Title: BUD23, BUD23 rRNA methyltransferase and ribosome maturation factor in Chlorocebus sabaeus [A0A0D9S007]

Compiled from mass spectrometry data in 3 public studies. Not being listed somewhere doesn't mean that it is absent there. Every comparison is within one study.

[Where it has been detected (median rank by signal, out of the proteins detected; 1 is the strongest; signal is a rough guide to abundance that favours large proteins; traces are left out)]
• Vero E6 cells [no. 2000 of 5100 (2 studies, 1600 to 2300)]
• Vero E6 cells (Chlorocebus sabaeus with Severe acute respiratory syndrome coronavirus 2) [no. 2400 of 5200 (2 studies, 1900 to 2900)]
• COS-7 cells [no. 3100 of 7900 (1 study)]